**Solanum lycopersicum Polyphenol oxidase B, chloroplastic (Q08304)**

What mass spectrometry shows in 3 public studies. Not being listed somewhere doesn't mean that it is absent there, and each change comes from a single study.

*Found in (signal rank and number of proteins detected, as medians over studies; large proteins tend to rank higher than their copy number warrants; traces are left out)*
stamen; no. 160 of 2100 (1 study)
xylem sap (Solanum lycopersicum with Fusarium oxysporum); no. 160 of 290 (1 study)
xylem sap; no. 160 of 300 (1 study)

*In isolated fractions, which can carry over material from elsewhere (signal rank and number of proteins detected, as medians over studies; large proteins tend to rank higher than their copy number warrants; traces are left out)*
phloem exudate; no. 330 of 1900 (1 study)